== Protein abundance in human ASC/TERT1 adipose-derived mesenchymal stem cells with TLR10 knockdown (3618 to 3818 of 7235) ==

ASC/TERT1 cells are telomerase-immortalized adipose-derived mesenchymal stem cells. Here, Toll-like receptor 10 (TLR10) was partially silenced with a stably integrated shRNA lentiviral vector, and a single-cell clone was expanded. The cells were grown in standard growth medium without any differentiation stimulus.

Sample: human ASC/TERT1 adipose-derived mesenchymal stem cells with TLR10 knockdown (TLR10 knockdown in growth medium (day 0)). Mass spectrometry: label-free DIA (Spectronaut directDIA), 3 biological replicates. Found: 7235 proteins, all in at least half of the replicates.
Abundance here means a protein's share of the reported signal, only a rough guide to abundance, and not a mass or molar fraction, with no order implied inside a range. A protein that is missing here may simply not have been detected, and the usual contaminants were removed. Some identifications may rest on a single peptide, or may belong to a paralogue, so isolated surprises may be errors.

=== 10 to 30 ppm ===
gene_name	description
ABCB7	Iron-sulfur clusters transporter ABCB7, mitochondrial
ABR	Active breakpoint cluster region-related protein
ACSS1	Acetyl-coenzyme A synthetase 2-like, mitochondrial
ADAMTS10	A disintegrin and metalloproteinase with thrombospondin motifs 10
ADNP	Activity-dependent neuroprotector homeobox protein
AFG2B	ATPase family gene 2 protein homolog B
AGFG2	Arf-GAP domain and FG repeat-containing protein 2
AGO1	Protein argonaute-1
AGPAT3	1-acyl-sn-glycerol-3-phosphate acyltransferase gamma
ALG1	Chitobiosyldiphosphodolichol beta-mannosyltransferase
ALG9	Alpha-1,2-mannosyltransferase ALG9
AMZ2	Archaemetzincin-2
ANAPC7	Anaphase-promoting complex subunit 7
ANP32E	Acidic leucine-rich nuclear phosphoprotein 32 family member E
AP3M1	AP-3 complex subunit mu-1
ARAP3	Arf-GAP with Rho-GAP domain, ANK repeat and PH domain-containing protein 3
ARHGEF10	Rho guanine nucleotide exchange factor 10
ARMT1	Damage-control phosphatase ARMT1
ATG12	Ubiquitin-like protein ATG12
ATG3	Ubiquitin-like-conjugating enzyme ATG3
ATXN1	Ataxin-1
BCAS3	BCAS3 microtubule associated cell migration factor
BECN1	Beclin-1
BIN3	Bridging integrator 3
BLOC1S5	Biogenesis of lysosome-related organelles complex 1 subunit 5
BORCS7	BLOC-1-related complex subunit 7
BUD31	Protein BUD31 homolog
C19orf25	UPF0449 protein C19orf25
C1orf198	Uncharacterized protein C1orf198
CARD19	Caspase recruitment domain-containing protein 19
CAV2	Caveolin-2
CCDC47	PAT complex subunit CCDC47
CDC16	Cell division cycle protein 16 homolog
CDK17	Cyclin-dependent kinase 17
CHD2	Chromodomain-helicase-DNA-binding protein 2
CIAO2A	Cytosolic iron-sulfur assembly component 2A
CMTR1	Cap-specific mRNA (nucleoside-2'-O-)-methyltransferase 1
COG5	Conserved oligomeric Golgi complex subunit 5
COL4A2	Collagen alpha-2(IV) chain
COPRS	Coordinator of PRMT5 and differentiation stimulator
COX16	Cytochrome c oxidase assembly protein COX16 homolog, mitochondrial
COX7A2L	Cytochrome c oxidase subunit 7A2-like, mitochondrial
COX7B	Cytochrome c oxidase subunit 7B, mitochondrial
CRNKL1	Crooked neck-like protein 1
DAZ2/DAZ4/DAZL/…	Deleted in azoospermia protein 2
DBR1	Lariat debranching enzyme
DCAF8	DDB1- and CUL4-associated factor 8
DGLUCY	D-glutamate cyclase, mitochondrial
DGUOK	Deoxyguanosine kinase, mitochondrial
DHX29	ATP-dependent RNA helicase DHX29
DIAPH2	Protein diaphanous homolog 2
DNAJC1	DnaJ homolog subfamily C member 1
DNAJC17	DnaJ homolog subfamily C member 17
DPH5	Diphthine methyl ester synthase
EGLN1	Egl nine homolog 1
EIF2AK4	eIF-2-alpha kinase GCN2
EIPR1	EARP and GARP complex-interacting protein 1
ELOF1	Transcription elongation factor 1 homolog
EP300	Histone acetyltransferase p300
ERCC2	General transcription and DNA repair factor IIH helicase subunit XPD
FAN1	Fanconi-associated nuclease 1
FBLN5	Fibulin-5
GCLC	Glutamate--cysteine ligase catalytic subunit
GEMIN6	Gem-associated protein 6
GGA3	ADP-ribosylation factor-binding protein GGA3
GGPS1	Geranylgeranyl pyrophosphate synthase
GID8	Glucose-induced degradation protein 8 homolog
GIT1	ARF GTPase-activating protein GIT1
GJA1	Gap junction alpha-1 protein
GOSR1	Golgi SNAP receptor complex member 1
HEATR3	HEAT repeat-containing protein 3
HIKESHI	Protein Hikeshi
HMBS	Porphobilinogen deaminase
HMOX2	Heme oxygenase 2
HPS3	BLOC-2 complex member HPS3
HSCB	Iron-sulfur cluster co-chaperone protein HscB
HSP90AB4P	Putative heat shock protein HSP 90-beta 4
HTATIP2	Protein HTATIP2
HTATSF1	17S U2 SnRNP complex component HTATSF1
IDO1	Indoleamine 2,3-dioxygenase 1
IPO11	Importin-11
ITGA4	Integrin alpha-4
KCNH6	Voltage-gated inwardly rectifying potassium channel KCNH6
KDM5C	Lysine-specific demethylase 5C
KIAA0319L	Dyslexia-associated protein KIAA0319-like protein
KLHDC4	Kelch domain-containing protein 4
KPNA1	Importin subunit alpha-5
KYAT1	Kynurenine--oxoglutarate transaminase 1
LARP4B	La-related protein 4B
LDB2/LDB1	LIM domain-binding protein 2
LINC01599	Putative uncharacterized protein encoded by LINC01599
LMAN2L	VIP36-like protein
LPCAT1	Lysophosphatidylcholine acyltransferase 1
LRRC8A	Volume-regulated anion channel subunit LRRC8A
LRSAM1	E3 ubiquitin-protein ligase LRSAM1
LTV1	Protein LTV1 homolog
MAN1A1	Mannosyl-oligosaccharide 1,2-alpha-mannosidase IA
MAP3K7	Mitogen-activated protein kinase kinase kinase 7
MCAT	Malonyl-CoA-acyl carrier protein transacylase, mitochondrial
METTL14	N(6)-adenosine-methyltransferase non-catalytic subunit METTL14
MICALL1	MICAL-like protein 1
MPZL1	Myelin protein zero-like protein 1
MRPL15	Large ribosomal subunit protein uL15m
MRPL30	Large ribosomal subunit protein uL30m
MRPL32	Large ribosomal subunit protein bL32m
MRPS11	Small ribosomal subunit protein uS11m
MRPS25	Small ribosomal subunit protein mS25
MTA1	Metastasis-associated protein MTA1
MTHFS	5-formyltetrahydrofolate cyclo-ligase
MTOR	Serine/threonine-protein kinase mTOR
MYLK	Myosin light chain kinase, smooth muscle
NANP	N-acylneuraminate-9-phosphatase
NDC1	Nucleoporin NDC1
NDUFAF1	Complex I intermediate-associated protein 30, mitochondrial
NECTIN3	Nectin-3
NELFE	Negative elongation factor E
NEXMIF	Neurite extension and migration factor
NLE1	Notchless protein homolog 1
NOL9	Polynucleotide 5'-hydroxyl-kinase NOL9
NPM3	Nucleoplasmin-3
NUDT4B/NUDT4	Diphosphoinositol polyphosphate phosphohydrolase NUDT4B
OBSL1	Obscurin-like protein 1
OTUD6B	Deubiquitinase OTUD6B
PACSIN3	Protein kinase C and casein kinase substrate in neurons protein 3
PAMR1	Inactive serine protease PAMR1
PBK	Lymphokine-activated killer T-cell-originated protein kinase
PCDHGB5	Protocadherin gamma-B5
PCID2	PCI domain-containing protein 2
PEX14	Peroxisomal membrane protein PEX14
PHKG2	Phosphorylase b kinase gamma catalytic chain, liver/testis isoform
PIGBOS1	Protein PIGBOS1
PKIG	cAMP-dependent protein kinase inhibitor gamma
POLD2	DNA polymerase delta subunit 2
POLR2I	DNA-directed RNA polymerase II subunit RPB9
POLR2J/POLR2J2/POLR2J3	DNA-directed RNA polymerase II subunit RPB11-a
POM121	Nuclear envelope pore membrane protein POM 121
PPP1R10	Serine/threonine-protein phosphatase 1 regulatory subunit 10
PRKAB1	5'-AMP-activated protein kinase subunit beta-1
PTPN14	Tyrosine-protein phosphatase non-receptor type 14
PTPN2	Tyrosine-protein phosphatase non-receptor type 2
PTPRF	Receptor-type tyrosine-protein phosphatase F
QRICH1	Transcriptional regulator QRICH1
RAPH1	Ras-associated and pleckstrin homology domains-containing protein 1
RBSN	Rabenosyn-5
RELB	Transcription factor RelB
RFX1	MHC class II regulatory factor RFX1
RGS20	Regulator of G-protein signaling 20
RHPN2	Rhophilin-2
RIGI	Antiviral innate immune response receptor RIG-I
RIOX1	Ribosomal oxygenase 1
RNF181	E3 ubiquitin-protein ligase RNF181
RNF214	RING finger protein 214
RPLP1	Large ribosomal subunit protein P1
RPRD1A	Regulation of nuclear pre-mRNA domain-containing protein 1A
RRP7A	Ribosomal RNA-processing protein 7 homolog A
SCARF2	Scavenger receptor class F member 2
SEL1L	Protein sel-1 homolog 1
SELENOO	Protein adenylyltransferase SelO, mitochondrial
SERPINE2	Glia-derived nexin
SHFL	Shiftless antiviral inhibitor of ribosomal frameshifting protein
SIRT3	NAD-dependent protein deacetylase sirtuin-3, mitochondrial
SLC11A2	Natural resistance-associated macrophage protein 2
SLC2A10	Solute carrier family 2, facilitated glucose transporter member 10
SNX29	Sorting nexin-29
SPECC1L	Cytospin-A
SRR	Serine racemase
SSH3	Protein phosphatase Slingshot homolog 3
SUPT6H	Transcription elongation factor SPT6
SYNJ2BP	Synaptojanin-2-binding protein
TAP1	Antigen peptide transporter 1
TARBP2	RISC-loading complex subunit TARBP2
TBC1D8B	TBC1 domain family member 8B
TCAF2	TRPM8 channel-associated factor 2
TIMM29	Mitochondrial import inner membrane translocase subunit Tim29
TMEM120A	Transmembrane protein 120A
TMEM179B	Transmembrane protein 179B
TMEM30A	Cell cycle control protein 50A
TMEM70	Transmembrane protein 70, mitochondrial
TNFRSF10D	Tumor necrosis factor receptor superfamily member 10D
TOP2A	DNA topoisomerase 2-alpha
TRIQK	Triple QxxK/R motif-containing protein
TTC27	Tetratricopeptide repeat protein 27
TTC39C	Tetratricopeptide repeat protein 39C
U2SURP	U2 snRNP-associated SURP motif-containing protein
UBA7	Ubiquitin-like modifier-activating enzyme 7
UBAC1	Ubiquitin-associated domain-containing protein 1
UBE2L6	Ubiquitin/ISG15-conjugating enzyme E2 L6
UCK2	Uridine-cytidine kinase 2
UEVLD	Ubiquitin-conjugating enzyme E2 variant 3
USE1	Vesicle transport protein USE1
UTP6	U3 small nucleolar RNA-associated protein 6 homolog
UXT	Protein UXT
VAMP4	Vesicle-associated membrane protein 4
VIPAS39	Spermatogenesis-defective protein 39 homolog
VKORC1	Vitamin K epoxide reductase complex subunit 1
VPS26B	Vacuolar protein sorting-associated protein 26B
ZC3H14	Zinc finger CCCH domain-containing protein 14
ZC3H7B	Zinc finger CCCH domain-containing protein 7B
ZDHHC20	Palmitoyltransferase ZDHHC20
ZNF598	E3 ubiquitin-protein ligase ZNF598
ZNF787	Zinc finger protein 787